Leishmania mexicana promastigote proteins captured in live cells by covalent ATP-site probe 1 versus a no-probe control

Live Leishmania mexicana promastigotes were treated with probe 1, a cell-permeable covalent probe. It has an ATP-mimetic scaffold, an electrophilic warhead aimed at catalytic lysines or cysteines, and an alkyne handle; control parasites got DMSO. After lysis, labelled proteins were clicked to biotin-azide, enriched on streptavidin and quantified with TMT. Proteins that are higher with the probe are candidate covalent targets, meaning active kinases or other proteins with reactive nucleophiles.

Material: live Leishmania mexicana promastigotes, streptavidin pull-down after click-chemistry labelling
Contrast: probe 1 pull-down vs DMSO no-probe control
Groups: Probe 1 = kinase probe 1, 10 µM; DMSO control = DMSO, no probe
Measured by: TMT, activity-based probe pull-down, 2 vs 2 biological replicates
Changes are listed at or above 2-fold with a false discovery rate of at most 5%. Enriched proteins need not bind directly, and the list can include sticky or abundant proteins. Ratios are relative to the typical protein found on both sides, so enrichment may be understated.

Of 707 proteins tested, 32 were enriched.

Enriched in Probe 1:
LMXM_36_6940 (Protein disulfide-isomerase) | 4.5x, q=0.0003
LMXM_33_0010 (Uncharacterized protein) | 4.4x, q=0.0004
LMXM_27_0930 (Putative isovaleryl-coA dehydrogenase) | 4x, q=0.0002
LMXM_28_2260 (Putative glycosomal membrane protein) | 3.4x, q=0.0002
LMXM_33_3100 (Uncharacterized protein) | 3.4x, q=0.0001
LMXM_33_1090 (Dihydroxyacetonephosphate acetyltransferase) | 3.2x, q=0.0003
LMXM_26_2000 (Methyltransferase type 11 domain-containing protein) | 3.2x, q=0.0004
LMXM_08_29_1160 (Tryparedoxin) | 3.2x, q=0.0003
CYS1 (Cysteine proteinase 1) | 3.1x, q=0.0002
LMXM_30_1960 (Tryparedoxin-like protein) | 3x, q=0.0001
LMXM_08_29_1150 (Putative tryparedoxin) | 2.8x, q=0.0003
LMXM_02_0450 (Voltage-dependent anion-selective channel) | 2.8x, q=0.0003
LMXM_36_5130 (Uncharacterized protein) | 2.8x, q=0.0003
LMXM_30_2390 (Zinc transporter-like protein) | 2.7x, q=0.0003
LMXM_30_1140 (Putative monoglyceride lipase) | 2.7x, q=0.0001
LMXM_32_0240 (Thiol-dependent reductase 1) | 2.6x, q=0.0005
LMXM_13_0110 (SURF1-like protein) | 2.6x, q=0.0001
LMXM_21_0940 (Uncharacterized protein) | 2.6x, q=0.0002
lmcpc (Cathepsin B-like enzyme) | 2.5x, q=0.0006
LmGT2 (Glucose transporter) | 2.4x, q=0.0002
LMXM_29_2580 (Reticulon-like protein) | 2.4x, q=0.0003
LMXM_15_1500 (Uncharacterized protein) | 2.3x, q=0.0003
LMXM_26_1620 (Phosphatidate cytidylyltransferase) | 2.3x, q=0.0001
LMXM_30_1970 (Tryparedoxin-like protein) | 2.3x, q=0.0006
LMXM_27_0790 (Membrane transporter protein) | 2.3x, q=0.0003
LMXM_02_0460 (Voltage-dependent anion-selective channel) | 2.2x, q=0.0003
LMXM_29_2900 (Putative aldehyde dehydrogenase) | 2.2x, q=0.0005
LMXM_23_1020 (Uncharacterized protein) | 2.2x, q=0.0007
LMXM_04_1050 (Acyltransferase-like protein, copy 2) | 2.1x, q=0.0002
LMXM_14_0670 (Elongation of fatty acids protein) | 2.1x, q=0.0004
LMXM_08_29_0251 (Fe2OG dioxygenase domain-containing protein) | 2.1x, q=0.0002
LMXM_36_5180 (Putative aldehyde dehydrogenase) | 2.1x, q=0.0003

Among the enriched proteins are several thiol enzymes: protein disulfide-isomerase, several tryparedoxins, thiol-dependent reductase 1, cysteine proteinase 1 and a cathepsin B-like protease. This fits an electrophile reacting with reactive cysteines. Protein kinases are not prominent among the listed proteins. Several membrane proteins, including voltage-dependent anion channels and transporters, are also enriched and may reflect nonspecific binding.